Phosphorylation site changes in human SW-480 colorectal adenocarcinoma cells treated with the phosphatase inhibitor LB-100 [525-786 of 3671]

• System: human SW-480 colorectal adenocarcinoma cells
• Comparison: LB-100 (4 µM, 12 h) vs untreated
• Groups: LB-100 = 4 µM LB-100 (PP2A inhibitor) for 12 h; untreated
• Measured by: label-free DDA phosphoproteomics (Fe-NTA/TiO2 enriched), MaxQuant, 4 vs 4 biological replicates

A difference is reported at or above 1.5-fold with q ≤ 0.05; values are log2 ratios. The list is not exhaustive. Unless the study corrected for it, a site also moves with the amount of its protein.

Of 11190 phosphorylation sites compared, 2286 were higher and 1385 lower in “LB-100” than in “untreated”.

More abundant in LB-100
• ARHGAP35 S1150 (Rho GTPase-activating protein 35) [Q9NRY4] — +2.1, 4/4 agree, q=0.0001
• MAP2K3 T39 (Dual specificity mitogen-activated protein kinase kinase 3) [P46734] — +2.1, 4/4 agree, q=5e-05
• ARHGEF7 S694 (Rho guanine nucleotide exchange factor 7) [Q14155] — +2.1, 4/4 agree, q=2e-05
• HMGA1 T53 (High mobility group protein HMG-I/HMG-Y) [P17096] — +2.1, 4/4 agree, q=0.0008
• MKI67 T1261 (Proliferation marker protein Ki-67) [P46013] — +2.0, 4/4 agree, q=0.03
• SMAP S7 (Small acidic protein) [O00193] — +2.0, 4/4 agree, q=0.01
• CCDC71L S89 (Coiled-coil domain-containing protein 71L) [Q8N9Z2] — +2.0, 4/4 agree, q=3e-05
• SPATS2L T498 (SPATS2-like protein) [Q9NUQ6] — +2.0, 4/4 agree, q=6e-05
• MAP1B T527 (Microtubule-associated protein 1B) [P46821] — +2.0, 3/3 agree, q=0.0009
• LASP1 T68 (LIM and SH3 domain protein 1) [Q14847] — +2.0, 4/4 agree, q=0.0002
• FAM83G S650 (Protein FAM83G) [A6ND36] — +2.0, 4/4 agree, q=0.0001
• INCENP T59 (Inner centromere protein) [Q9NQS7] — +2.0, 4/4 agree, q=0.0003
• DDX10 S831 (Probable ATP-dependent RNA helicase DDX10) [Q13206] — +2.0, 4/4 agree, q=0.0004
• RPS6 S244 (Small ribosomal subunit protein eS6) [P62753] — +2.0, 4/4 agree, q=6e-05
• CTCF T346 (Transcriptional repressor CTCF) [P49711] — +2.0, 3/3 agree, q=0.003
• MKI67 T543 (Proliferation marker protein Ki-67) [P46013] — +2.0, 4/4 agree, q=0.0001
• CAMSAP3 T799 (Calmodulin-regulated spectrin-associated protein 3) [Q9P1Y5] — +2.0, 4/4 agree, q=7e-05
• UACA S1353 (Uveal autoantigen with coiled-coil domains and ankyrin repeats) [Q9BZF9] — +2.0, 4/4 agree, q=6e-05
• KRT18 S18 (Keratin, type I cytoskeletal 18) [P05783] — +2.0, 4/4 agree, q=0.0001
• SPECC1L S389 (Cytospin-A) [Q69YQ0] — +2.0, 3/3 agree, q=0.04
• ATXN2L S391 (Ataxin-2-like protein) [Q8WWM7] — +2.0, 4/4 agree, q=0.0001
• TCOF1 T310 (Treacle protein) [Q13428] — +2.0, 4/4 agree, q=0.0003
• ANLN S388 (Anillin) [Q9NQW6] — +2.0, 3/3 agree, q=0.007
• RRP1B T451 (Ribosomal RNA processing protein 1 homolog B) [Q14684] — +2.0, 4/4 agree, q=0.0003
• PCM1 S1435 (Pericentriolar material 1 protein) [Q15154] — +2.0, 4/4 agree, q=0.0003
• KRT8 S410 (Keratin, type II cytoskeletal 8) [P05787] — +2.0, 4/4 agree, q=2e-05
• DENND4C S1325 (DENN domain-containing protein 4C) [Q5VZ89] — +2.0, 4/4 agree, q=0.0003
• TRIM28 S473 (Transcription intermediary factor 1-beta) [Q13263] — +2.0, 4/4 agree, q=3e-05
• DYNC1LI2 S443 (Cytoplasmic dynein 1 light intermediate chain 2) [O43237] — +2.0, 4/4 agree, q=0.0004
• KRT8 S280 (Keratin, type II cytoskeletal 8) [P05787] — +2.0, 4/4 agree, q=2e-05
• WDR20 S483 (WD repeat-containing protein 20) [Q8TBZ3] — +2.0, 3/3 agree, q=0.009
• TPD52L2 S161 (Tumor protein D54) [O43399] — +2.0, 4/4 agree, q=0.0005
• FAM193A S642 (Protein FAM193A) [P78312] — +2.0, 4/4 agree, q=3e-05
• SURF6 S74 (Surfeit locus protein 6) [O75683] — +2.0, 4/4 agree, q=0.0006
• AHNAK S1068 (Neuroblast differentiation-associated protein AHNAK) [Q09666] — +2.0, 4/4 agree, q=0.002
• MEPCE S152 (7SK snRNA methylphosphate capping enzyme) [Q7L2J0] — +2.0, 4/4 agree, q=0.01
• RIF1 S2205 (Telomere-associated protein RIF1) [Q5UIP0] — +2.0, 4/4 agree, q=3e-05
• MKI67 S621 (Proliferation marker protein Ki-67) [P46013] — +2.0, 4/4 agree, q=0.003
• BCAR3 T50 (Breast cancer anti-estrogen resistance protein 3) [O75815] — +2.0, 3/3 agree, q=0.002
• TUBA1A/TUBA1C T334 (Tubulin alpha-1A chain) [Q71U36] — +2.0, 3/3 agree, q=0.0003
• HAUS8 S21 (HAUS augmin-like complex subunit 8) [Q9BT25] — +2.0, 4/4 agree, q=0.0007
• PKP3 S95 (Plakophilin-3) [Q9Y446] — +2.0, 2/2 agree, q=0.007
• DYNC1I2 T95 (Cytoplasmic dynein 1 intermediate chain 2) [Q13409] — +2.0, 4/4 agree, q=5e-05
• SSRP1 S659 (FACT complex subunit SSRP1) [Q08945] — +2.0, 4/4 agree, q=0.0001
• JPT2 T76 (Jupiter microtubule associated homolog 2) [Q9H910] — +2.0, 2/2 agree, q=0.008
• ARHGEF5 T735 (Rho guanine nucleotide exchange factor 5) [Q12774] — +2.0, 4/4 agree, q=0.001
• KIF1C S295 (Kinesin-like protein KIF1C) [O43896] — +2.0, 4/4 agree, q=7e-05
• NDRG1 S364 (Protein NDRG1) [Q92597] — +2.0, 4/4 agree, q=0.008
• JPT1 T54 (Jupiter microtubule associated homolog 1) [Q9UK76] — +2.0, 4/4 agree, q=3e-05
• FLNB S2107 (Filamin-B) [O75369] — +2.0, 4/4 agree, q=0.0007
• DOCK9 S21 (Dedicator of cytokinesis protein 9) [Q9BZ29] — +2.0, 4/4 agree, q=0.0003
• NOP53 S93 (Ribosome biogenesis protein NOP53) [Q9NZM5] — +2.0, 3/3 agree, q=0.007
• EIF4B S230 (Eukaryotic translation initiation factor 4B) [P23588] — +2.0, 2/2 agree, q=0.002
• CAMK2G/CAMK2D S280 (Calcium/calmodulin-dependent protein kinase type II subunit gamma) [Q13555] — +2.0, 4/4 agree, q=0.0005
• TPX2 T147 (Targeting protein for Xklp2) [Q9ULW0] — +2.0, 4/4 agree, q=0.0007
• PSIP1 S271 (PC4 and SFRS1-interacting protein) [O75475] — +2.0, 2/2 agree, q=0.02
• ANLN T393 (Anillin) [Q9NQW6] — +2.0, 4/4 agree, q=0.01
• MKI67 S648 (Proliferation marker protein Ki-67) [P46013] — +2.0, 4/4 agree, q=0.002
• KRT8 S13 (Keratin, type II cytoskeletal 8) [P05787] — +2.0, 4/4 agree, q=9e-05
• TBC1D5 S539 (TBC1 domain family member 5) [Q92609] — +2.0, 4/4 agree, q=0.001
• SARG S532 (Specifically androgen-regulated gene protein) [Q9BW04] — +2.0, 4/4 agree, q=0.0005
• RSL1D1 T415 (Ribosomal L1 domain-containing protein 1) [O76021] — +2.0, 4/4 agree, q=7e-05
• CKAP2 T597 (Cytoskeleton-associated protein 2) [Q8WWK9] — +2.0, 4/4 agree, q=0.0001
• RPL29 S158 (Large ribosomal subunit protein eL29) [P47914] — +2.0, 3/3 agree, q=0.008
• HMGA1 S44 (High mobility group protein HMG-I/HMG-Y) [P17096] — +1.9, 4/4 agree, q=0.0002
• PABPN1 S19 (Polyadenylate-binding protein 2) [Q86U42] — +1.9, 4/4 agree, q=0.0004
• RBM42 S135 (RNA-binding protein 42) [Q9BTD8] — +1.9, 4/4 agree, q=0.0002
• MAP7D2 S273 (MAP7 domain-containing protein 2) [Q96T17] — +1.9, 4/4 agree, q=0.0002
• GTSE1 S555 (G2 and S phase-expressed protein 1) [Q9NYZ3] — +1.9, 4/4 agree, q=8e-05
• CEP170 S1160 (Centrosomal protein of 170 kDa) [Q5SW79] — +1.9, 2/2 agree, q=0.001
• PDS5B S1319 (Sister chromatid cohesion protein PDS5 homolog B) [Q9NTI5] — +1.9, 4/4 agree, q=3e-05
• DENND4C S1613 (DENN domain-containing protein 4C) [Q5VZ89] — +1.9, 4/4 agree, q=0.002
• DDX5 S520 (Probable ATP-dependent RNA helicase DDX5) [P17844] — +1.9, 3/3 agree, q=0.0002
• SOS1 S1134 (Son of sevenless homolog 1) [Q07889] — +1.9, 4/4 agree, q=0.0006
• MTA2 T505 (Metastasis-associated protein MTA2) [O94776] — +1.9, 4/4 agree, q=0.03
• TRIM29 S166 (Tripartite motif-containing protein 29) [Q14134] — +1.9, 4/4 agree, q=0.0008
• SH3GL1 T298 (Endophilin-A2) [Q99961] — +1.9, 4/4 agree, q=0.003
• NPM1 S137 (Nucleophosmin) [P06748] — +1.9, 4/4 agree, q=0.0003
• MKI67 T1017 (Proliferation marker protein Ki-67) [P46013] — +1.9, 4/4 agree, q=3e-05
• MKI67 S713 (Proliferation marker protein Ki-67) [P46013] — +1.9, 4/4 agree, q=0.003
• KIF4A S1001 (Chromosome-associated kinesin KIF4A) [O95239] — +1.9, 4/4 agree, q=0.0006
• NUCKS1 S50 (Nuclear ubiquitous casein and cyclin-dependent kinase substrate 1) [Q9H1E3] — +1.9, 4/4 agree, q=0.0007
• NAP1L4 T51 (Nucleosome assembly protein 1-like 4) [Q99733] — +1.9, 4/4 agree, q=3e-05
• LLGL2 S961 (LLGL scribble cell polarity complex component 2) [Q6P1M3] — +1.9, 4/4 agree, q=0.001
• RPL13 S106 (Large ribosomal subunit protein eL13) [P26373] — +1.9, 4/4 agree, q=0.0002
• MAP1B S1939 (Microtubule-associated protein 1B) [P46821] — +1.9, 4/4 agree, q=0.0001
• VIM S409 (Vimentin) [P08670] — +1.9, 4/4 agree, q=7e-05
• NIPBL S243 (Nipped-B-like protein) [Q6KC79] — +1.9, 2/2 agree, q=0.03
• AFAP1L2 T284 (Actin filament-associated protein 1-like 2) [Q8N4X5] — +1.9, 4/4 agree, q=0.0002
• ZNF79/ZNF672/ZNF513 T272 (Zinc finger protein 79) [Q15937] — +1.9, 4/4 agree, q=0.02
• CHD1 S1385 (Chromodomain-helicase-DNA-binding protein 1) [O14646] — +1.9, 4/4 agree, q=3e-05
• PRDM2 S421 (PR domain zinc finger protein 2) [Q13029] — +1.9, 3/3 agree, q=0.0006
• TNIK S1034 (TRAF2 and NCK-interacting protein kinase) [Q9UKE5] — +1.9, 3/3 agree, q=0.004
• KRT19 S395 (Keratin, type I cytoskeletal 19) [P08727] — +1.9, 4/4 agree, q=0.01
• NCOR1 S88 (Nuclear receptor corepressor 1) [O75376] — +1.9, 2/2 agree, q=0.01
• GTSE1 T508 (G2 and S phase-expressed protein 1) [Q9NYZ3] — +1.9, 2/2 agree, q=0.001
• TPX2 T338 (Targeting protein for Xklp2) [Q9ULW0] — +1.9, 3/3 agree, q=0.001
• NUP214 S1081 (Nuclear pore complex protein Nup214) [P35658] — +1.9, 4/4 agree, q=8e-05
• NOLC1 S397 (Nucleolar and coiled-body phosphoprotein 1) [Q14978] — +1.9, 4/4 agree, q=0.0006
• TPX2 S486 (Targeting protein for Xklp2) [Q9ULW0] — +1.9, 4/4 agree, q=0.0001
• RPS20 T9 (Small ribosomal subunit protein uS10) [P60866] — +1.9, 4/4 agree, q=0.0001
• NCAPG T931 (Condensin complex subunit 3) [Q9BPX3] — +1.9, 4/4 agree, q=3e-05
• HSPB1 S15 (Heat shock protein beta-1) [P04792] — +1.9, 4/4 agree, q=0.0001
• SFPQ T687 (Splicing factor, proline- and glutamine-rich) [P23246] — +1.9, 4/4 agree, q=0.0002
• ZNF787 T89 (Zinc finger protein 787) [Q6DD87] — +1.9, 3/3 agree, q=0.02
• TTF2 S396 (Transcription termination factor 2) [Q9UNY4] — +1.9, 4/4 agree, q=0.01
• NUCKS1 S30 (Nuclear ubiquitous casein and cyclin-dependent kinase substrate 1) [Q9H1E3] — +1.9, 4/4 agree, q=0.007
• PLEC S3441 (Plectin) [Q15149] — +1.9, 4/4 agree, q=0.001
• FAM83H S1147 (Protein FAM83H) [Q6ZRV2] — +1.9, 4/4 agree, q=0.001
• NPM1 S260 (Nucleophosmin) [P06748] — +1.9, 4/4 agree, q=3e-05
• SIPA1L1 S1508 (Signal-induced proliferation-associated 1-like protein 1) [O43166] — +1.9, 4/4 agree, q=0.0004
• NUSAP1 T244 (Nucleolar and spindle-associated protein 1) [Q9BXS6] — +1.9, 4/4 agree, q=0.0001
• AFTPH S518 (Aftiphilin) [Q6ULP2] — +1.9, 3/3 agree, q=0.01
• DBN1 S337 (Drebrin) [Q16643] — +1.9, 4/4 agree, q=0.02
• RGPD3/RGPD5/RGPD1/… T1178 (RanBP2-like and GRIP domain-containing protein 3) [A6NKT7] — +1.9, 4/4 agree, q=0.008
• TPD52L2 S21 (Tumor protein D54) [O43399] — +1.9, 4/4 agree, q=5e-05
• RBM14 S649 (RNA-binding protein 14) [Q96PK6] — +1.9, 4/4 agree, q=0.0001
• RRP1B T454 (Ribosomal RNA processing protein 1 homolog B) [Q14684] — +1.9, 4/4 agree, q=0.0002
• MKI67 S3041 (Proliferation marker protein Ki-67) [P46013] — +1.9, 4/4 agree, q=0.0001
• RTN4 S7 (Reticulon-4) [Q9NQC3] — +1.9, 4/4 agree, q=3e-05
• NOP56 S513 (Nucleolar protein 56) [O00567] — +1.9, 4/4 agree, q=0.0003
• OXR1 T391 (Oxidation resistance protein 1) [Q8N573] — +1.9, 4/4 agree, q=4e-05
• MKI67 T2231 (Proliferation marker protein Ki-67) [P46013] — +1.9, 4/4 agree, q=0.002
• FAM111A S26 (Serine protease FAM111A) [Q96PZ2] — +1.9, 4/4 agree, q=6e-05
• MKI67 T1963 (Proliferation marker protein Ki-67) [P46013] — +1.9, 4/4 agree, q=8e-05
• NUFIP2 T87 (FMR1-interacting protein NUFIP2) [Q7Z417] — +1.9, 4/4 agree, q=0.004
• TPX2 T369 (Targeting protein for Xklp2) [Q9ULW0] — +1.9, 4/4 agree, q=0.0001
• MKI67 S374 (Proliferation marker protein Ki-67) [P46013] — +1.9, 4/4 agree, q=0.0003
• EML4 S138 (Echinoderm microtubule-associated protein-like 4) [Q9HC35] — +1.9, 4/4 agree, q=0.002
• RBM25 S683 (RNA-binding protein 25) [P49756] — +1.9, 3/3 agree, q=6e-05
• CHEK1 S280 (Serine/threonine-protein kinase Chk1) [O14757] — +1.9, 4/4 agree, q=0.004

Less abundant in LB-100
• KMT2A S3518 (Histone-lysine N-methyltransferase 2A) [Q03164] — -1.2, 2/2 agree, q=0.006
• MED24 S873 (Mediator of RNA polymerase II transcription subunit 24) [O75448] — -1.2, 4/4 agree, q=0.0005
• ATAD2 S342 (ATPase family AAA domain-containing protein 2) [Q6PL18] — -1.2, 3/3 agree, q=0.003
• SRRM2 S1072 (Serine/arginine repetitive matrix protein 2) [Q9UQ35] — -1.2, 4/4 agree, q=0.001
• SCAF11 S796 (Protein SCAF11) [Q99590] — -1.2, 4/4 agree, q=0.001
• BUD13 S201 (BUD13 homolog) [Q9BRD0] — -1.2, 4/4 agree, q=0.03
• TMF1 S344 (TATA element modulatory factor) [P82094] — -1.2, 4/4 agree, q=0.0001
• ITFG2 S104 (KICSTOR complex protein ITFG2) [Q969R8] — -1.2, 3/3 agree, q=0.02
• ZNF106 S1279 (Zinc finger protein 106) [Q9H2Y7] — -1.2, 3/3 agree, q=0.005
• RBM10 S60 (RNA-binding protein 10) [P98175] — -1.2, 4/4 agree, q=0.003
• ARHGAP29 S356 (Rho GTPase-activating protein 29) [Q52LW3] — -1.2, 3/3 agree, q=0.005
• MCM3 S681 (DNA replication licensing factor MCM3) [P25205] — -1.2, 2/2 agree, q=0.004
• KANSL1 S994 (KAT8 regulatory NSL complex subunit 1) [Q7Z3B3] — -1.1, 3/3 agree, q=0.007
• AXIN2 S454 (Axin-2) [Q9Y2T1] — -1.1, 4/4 agree, q=0.0005
• SPTBN1 S2165 (Spectrin beta chain, non-erythrocytic 1) [Q01082] — -1.1, 4/4 agree, q=0.001
• EXPH5 S1074 (Exophilin-5) [Q8NEV8] — -1.1, 2/2 agree, q=0.02
• ZNF608 S627 (Zinc finger protein 608) [Q9ULD9] — -1.1, 4/4 agree, q=0.0002
• SCAF1 S612 and/or S614 (Splicing factor, arginine/serine-rich 19) [Q9H7N4] — -1.1, 4/4 agree, q=0.03
• KIF26B S977 (Kinesin-like protein KIF26B) [Q2KJY2] — -1.1, 2/2 agree, q=0.002
• KAT7 T128 (Histone acetyltransferase KAT7) [O95251] — -1.1, 4/4 agree, q=0.02
• USP36 S614 (Ubiquitin carboxyl-terminal hydrolase 36) [Q9P275] — -1.1, 4/4 agree, q=0.006
• ZC3H18 T109 (Zinc finger CCCH domain-containing protein 18) [Q86VM9] — -1.1, 4/4 agree, q=0.05
• JPH2 S469 (Junctophilin-2) [Q9BR39] — -1.1, 3/3 agree, q=0.009
• EPB41L1 S546 (Band 4.1-like protein 1) [Q9H4G0] — -1.1, 4/4 agree, q=0.0002
• SLC5A6 S585 (Sodium-dependent multivitamin transporter) [Q9Y289] — -1.1, 3/3 agree, q=0.002
• CDK11B T751 (Cyclin-dependent kinase 11B) [P21127] — -1.1, 4/4 agree, q=0.0001
• OSBPL8 S807 (Oxysterol-binding protein-related protein 8) [Q9BZF1] — -1.1, 4/4 agree, q=0.002
• KMT2A S3036 (Histone-lysine N-methyltransferase 2A) [Q03164] — -1.1, 4/4 agree, q=0.001
• WDR33 S7 (pre-mRNA 3' end processing protein WDR33) [Q9C0J8] — -1.1, 2/2 agree, q=0.05
• EIF3A S881 (Eukaryotic translation initiation factor 3 subunit A) [Q14152] — -1.1, 2/2 agree, q=0.004
• USP42 S1166 (Ubiquitin carboxyl-terminal hydrolase 42) [Q9H9J4] — -1.1, 4/4 agree, q=0.04
• SRRM2 S1693 (Serine/arginine repetitive matrix protein 2) [Q9UQ35] — -1.1, 4/4 agree, q=0.0004
• ADAM19 S802 (Disintegrin and metalloproteinase domain-containing protein 19) [Q9H013] — -1.1, 2/2 agree, q=0.006
• PBRM1 S14 (Protein polybromo-1) [Q86U86] — -1.1, 4/4 agree, q=0.002
• RANBP10 S365 (Ran-binding protein 10) [Q6VN20] — -1.1, 4/4 agree, q=0.005
• SGPP1 S112 (Sphingosine-1-phosphate phosphatase 1) [Q9BX95] — -1.1, 4/4 agree, q=0.005
• CCAR2 S678 (Cell cycle and apoptosis regulator protein 2) [Q8N163] — -1.1, 4/4 agree, q=0.0009
• KAT5 S203 (Histone acetyltransferase KAT5) [Q92993] — -1.1, 3/3 agree, q=0.02
• C2CD5 S662 (C2 domain-containing protein 5) [Q86YS7] — -1.1, 4/4 agree, q=0.005
• NOP2 S181 (28S rRNA (cytosine(4447)-C(5))-methyltransferase) [P46087] — -1.1, 4/4 agree, q=0.002
• PROX1 S511 (Prospero homeobox protein 1) [Q92786] — -1.1, 4/4 agree, q=6e-05
• ETV3 S159 (ETS translocation variant 3) [P41162] — -1.1, 4/4 agree, q=0.0001
• INPP5D S971 (Phosphatidylinositol 3,4,5-trisphosphate 5-phosphatase 1) [Q92835] — -1.1, 3/3 agree, q=0.003
• THRAP3 S740 (Thyroid hormone receptor-associated protein 3) [Q9Y2W1] — -1.1, 3/3 agree, q=0.003
• PSMF1 S252 (Proteasome inhibitor PI31 subunit) [Q92530] — -1.1, 2/2 agree, q=0.02
• SPTBN1 S2161 (Spectrin beta chain, non-erythrocytic 1) [Q01082] — -1.1, 4/4 agree, q=0.01
• SRRM2 S2132 (Serine/arginine repetitive matrix protein 2) [Q9UQ35] — -1.1, 4/4 agree, q=0.004
• TMEM44 S472 (Transmembrane protein 44) [Q2T9K0] — -1.1, 4/4 agree, q=0.03
• TCF20 S1522 (Transcription factor 20) [Q9UGU0] — -1.1, 4/4 agree, q=0.002
• KDM2B S914 (Lysine-specific demethylase 2B) [Q8NHM5] — -1.1, 2/2 agree, q=0.003
• PALM T145 (Paralemmin-1) [O75781] — -1.1, 2/2 agree, q=0.05
• SCAF1 S725 (Splicing factor, arginine/serine-rich 19) [Q9H7N4] — -1.1, 4/4 agree, q=0.04
• UTP14A S31 (U3 small nucleolar RNA-associated protein 14 homolog A) [Q9BVJ6] — -1.1, 4/4 agree, q=0.008
• DAB2IP S978 (Disabled homolog 2-interacting protein) [Q5VWQ8] — -1.1, 3/3 agree, q=0.02
• HTATSF1 S529 (17S U2 SnRNP complex component HTATSF1) [O43719] — -1.1, 3/3 agree, q=0.03
• ZZZ3 S606 (ZZ-type zinc finger-containing protein 3) [Q8IYH5] — -1.1, 4/4 agree, q=0.006
• SFSWAP S909 (Splicing factor, suppressor of white-apricot homolog) [Q12872] — -1.1, 3/3 agree, q=0.01
• MIEF1 S55 (Mitochondrial dynamics protein MIEF1) [Q9NQG6] — -1.1, 4/4 agree, q=0.0005
• MYC S296 (Myc proto-oncogene protein) [P01106] — -1.1, 4/4 agree, q=0.009
• ADD1 S465 (Alpha-adducin) [P35611] — -1.1, 3/3 agree, q=0.004
• PHF23 S74 (PHD finger protein 23) [Q9BUL5] — -1.1, 4/4 agree, q=0.001
• FTSJ3 S335 and/or S336 (pre-rRNA 2'-O-ribose RNA methyltransferase FTSJ3) [Q8IY81] — -1.1, 4/4 agree, q=0.003
• VDAC1 S57 (Non-selective voltage-gated ion channel VDAC1) [P21796] — -1.1, 4/4 agree, q=0.006
• NOM1 S280 and/or T287 (Nucleolar MIF4G domain-containing protein 1) [Q5C9Z4] — -1.1, 4/4 agree, q=0.004
• SYMPK S1243 (Symplekin) [Q92797] — -1.1, 4/4 agree, q=0.0002
• AKAP8 S323 (A-kinase anchor protein 8) [O43823] — -1.1, 4/4 agree, q=0.001
• TJP1 S275 (Tight junction protein 1) [Q07157] — -1.1, 4/4 agree, q=0.03
• CACNA1G S2148 (Voltage-dependent T-type calcium channel subunit alpha-1G) [O43497] — -1.1, 4/4 agree, q=0.0008
• KMT2A S1119 (Histone-lysine N-methyltransferase 2A) [Q03164] — -1.1, 4/4 agree, q=0.0006
• PTCD3 S679 (Small ribosomal subunit protein mS39) [Q96EY7] — -1.1, 2/2 agree, q=0.01
• SEPTIN11 S9 (Septin-11) [Q9NVA2] — -1.1, 4/4 agree, q=0.0005
• PRRC2C S1242 (Protein PRRC2C) [Q9Y520] — -1.1, 3/3 agree, q=0.002
• AFF1 S588 (AF4/FMR2 family member 1) [P51825] — -1.1, 4/4 agree, q=0.002
• CCDC97 S264 (Coiled-coil domain-containing protein 97) [Q96F63] — -1.1, 4/4 agree, q=0.004
• DCP1A S523 (mRNA-decapping enzyme 1A) [Q9NPI6] — -1.1, 3/3 agree, q=0.002
• MCC S118 (Colorectal mutant cancer protein) [P23508] — -1.1, 3/3 agree, q=0.01
• OVOL2 S269 (Transcription factor Ovo-like 2) [Q9BRP0] — -1.1, 4/4 agree, q=0.006
• SRRM2 S437 (Serine/arginine repetitive matrix protein 2) [Q9UQ35] — -1.1, 4/4 agree, q=0.006
• SUZ12 S546 (Polycomb protein SUZ12) [Q15022] — -1.1, 4/4 agree, q=0.0003
• ICE1 S1903 (Little elongation complex subunit 1) [Q9Y2F5] — -1.1, 4/4 agree, q=0.003
• PPHLN1 S205 (Periphilin-1) [Q8NEY8] — -1.1, 4/4 agree, q=0.0004
• LMNB2 S424 (Lamin-B2) [Q03252] — -1.1, 4/4 agree, q=0.01
• DHX8 S460 (ATP-dependent RNA helicase DHX8) [Q14562] — -1.1, 4/4 agree, q=0.0003
• TRAPPC14 S495 (Trafficking protein particle complex subunit 14) [Q8WVR3] — -1.1, 3/3 agree, q=0.003
• SSH3 S649 (Protein phosphatase Slingshot homolog 3) [Q8TE77] — -1.1, 4/4 agree, q=0.04
• SLC9A1 S599 (Sodium/hydrogen exchanger 1) [P19634] — -1.1, 4/4 agree, q=0.003
• ASXL2 S845 (Putative Polycomb group protein ASXL2) [Q76L83] — -1.1, 2/2 agree, q=0.03
• ATRX S1322 and/or S1324 and/or S1326 (Transcriptional regulator ATRX) [P46100] — -1.1, 4/4 agree, q=0.003
• PPP2R5E S33 (Serine/threonine-protein phosphatase 2A 56 kDa regulatory subunit epsilon isoform) [Q16537] — -1.1, 4/4 agree, q=0.004
• TJP1 S300 (Tight junction protein 1) [Q07157] — -1.1, 4/4 agree, q=0.0007
• SPEN S1983 (Msx2-interacting protein) [Q96T58] — -1.1, 3/3 agree, q=0.003
• UNC93B1 S550 (Protein unc-93 homolog B1) [Q9H1C4] — -1.1, 4/4 agree, q=0.002
• ZNF106 S1025 and/or S1026 (Zinc finger protein 106) [Q9H2Y7] — -1.1, 4/4 agree, q=0.0006
• ICE1 S1331 (Little elongation complex subunit 1) [Q9Y2F5] — -1.1, 4/4 agree, q=0.0005
• ATAD5 S817 (ATPase family AAA domain-containing protein 5) [Q96QE3] — -1.1, 4/4 agree, q=0.001
• USP36 S610 (Ubiquitin carboxyl-terminal hydrolase 36) [Q9P275] — -1.1, 4/4 agree, q=0.05
• TTF1 S478 and/or S481 (Transcription termination factor 1) [Q15361] — -1.0, 2/2 agree, q=0.03
• SRRM2 S1483 (Serine/arginine repetitive matrix protein 2) [Q9UQ35] — -1.0, 4/4 agree, q=0.02
• GPATCH8 T978 (G patch domain-containing protein 8) [Q9UKJ3] — -1.0, 3/3 agree, q=0.002
• TMEM45B S272 (Transmembrane protein 45B) [Q96B21] — -1.0, 4/4 agree, q=0.003
• SLF2 S710 and/or T711 (SMC5-SMC6 complex localization factor protein 2) [Q8IX21] — -1.0, 2/2 agree, q=0.008
• ARID4A S1140 (AT-rich interactive domain-containing protein 4A) [P29374] — -1.0, 4/4 agree, q=0.04
• SON S1556 (Protein SON) [P18583] — -1.0, 4/4 agree, q=0.0004
• SRRM2 S914 (Serine/arginine repetitive matrix protein 2) [Q9UQ35] — -1.0, 2/2 agree, q=0.006
• PACSIN3 S354 (Protein kinase C and casein kinase substrate in neurons protein 3) [Q9UKS6] — -1.0, 4/4 agree, q=0.006
• TOR1AIP2 S72 (Torsin-1A-interacting protein 2) [Q8NFQ8] — -1.0, 3/3 agree, q=0.02
• NCOR2 S1971 (Nuclear receptor corepressor 2) [Q9Y618] — -1.0, 3/3 agree, q=0.004
• FOXQ1 S248 (Forkhead box protein Q1) [Q9C009] — -1.0, 4/4 agree, q=0.008
• SEMA4D S788 (Semaphorin-4D) [Q92854] — -1.0, 2/2 agree, q=0.02
• HNRNPC S260 (Heterogeneous nuclear ribonucleoproteins C1/C2) [P07910] — -1.0, 4/4 agree, q=0.0002
• TJP1 S297 (Tight junction protein 1) [Q07157] — -1.0, 4/4 agree, q=0.0005
• SCAF1 S874 (Splicing factor, arginine/serine-rich 19) [Q9H7N4] — -1.0, 4/4 agree, q=0.001
• BAZ2A S1783 (Bromodomain adjacent to zinc finger domain protein 2A) [Q9UIF9] — -1.0, 4/4 agree, q=0.0003
• NOM1 S317 and/or S320 and/or S321 (Nucleolar MIF4G domain-containing protein 1) [Q5C9Z4] — -1.0, 4/4 agree, q=0.006
• ZFC3H1 S502 (Zinc finger C3H1 domain-containing protein) [O60293] — -1.0, 2/2 agree, q=0.02
• KIF23 S867 (Kinesin-like protein KIF23) [Q02241] — -1.0, 4/4 agree, q=0.0006
• SUZ12 S583 (Polycomb protein SUZ12) [Q15022] — -1.0, 4/4 agree, q=0.0006
• SLC4A8 S246 (Electroneutral sodium bicarbonate exchanger 1) [Q2Y0W8] — -1.0, 3/3 agree, q=0.006
• DBF4 T345 (Protein DBF4 homolog A) [Q9UBU7] — -1.0, 2/2 agree, q=0.004
• SRRM2 S1694 (Serine/arginine repetitive matrix protein 2) [Q9UQ35] — -1.0, 4/4 agree, q=0.0001
• CEP89 S221 (Centrosomal protein of 89 kDa) [Q96ST8] — -1.0, 2/2 agree, q=0.01
• ZNF106 S1328 (Zinc finger protein 106) [Q9H2Y7] — -1.0, 3/3 agree, q=0.0008
• LEMD3 S261 (Inner nuclear membrane protein Man1) [Q9Y2U8] — -1.0, 4/4 agree, q=0.01
• KMT2D S4738 (Histone-lysine N-methyltransferase 2D) [O14686] — -1.0, 3/3 agree, q=0.007
• STK4 S320 (Serine/threonine-protein kinase 4) [Q13043] — -1.0, 4/4 agree, q=0.001
• THRAP3 S928 (Thyroid hormone receptor-associated protein 3) [Q9Y2W1] — -1.0, 4/4 agree, q=0.005
• BAIAP2L1 T252 (BAR/IMD domain-containing adapter protein 2-like 1) [Q9UHR4] — -1.0, 4/4 agree, q=0.02
• INF2 S1147 (Inverted formin-2) [Q27J81] — -1.0, 2/2 agree, q=0.02
• RERE S656 (Arginine-glutamic acid dipeptide repeats protein) [Q9P2R6] — -1.0, 4/4 agree, q=0.02
• SUV39H1 S391 (Histone-lysine N-methyltransferase SUV39H1) [O43463] — -1.0, 4/4 agree, q=0.002
• BUD13 T135 (BUD13 homolog) [Q9BRD0] — -1.0, 4/4 agree, q=0.01